**LOC100782407, F1F0-ATPase inhibitor protein, Glycine max**

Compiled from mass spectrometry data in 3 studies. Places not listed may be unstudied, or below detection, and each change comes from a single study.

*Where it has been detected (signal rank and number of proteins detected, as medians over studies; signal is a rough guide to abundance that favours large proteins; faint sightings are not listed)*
- leaf: rank 1200 of 1900 (1 study)
- radicle: rank 2000 of 3100 (1 study)
- root: rank 3800 of 5500 (1 study)